MMRN1, Multimerin 1 in Equus caballus [F7A1S2]

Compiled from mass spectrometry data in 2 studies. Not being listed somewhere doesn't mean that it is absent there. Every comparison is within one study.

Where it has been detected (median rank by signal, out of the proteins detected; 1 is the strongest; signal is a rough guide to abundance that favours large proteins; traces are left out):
* blood serum — #66 of 110 (1 study)
* common digital extensor tendon — #1300 of 3800 (1 study)
* superficial digital flexor tendon — #1700 of 4600 (1 study)
* deep digital flexor tendon — #2400 of 3900 (1 study)

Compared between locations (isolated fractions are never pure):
* deep digital flexor tendon vs common digital extensor tendon, in Equus caballus: 2-fold lower (n=19)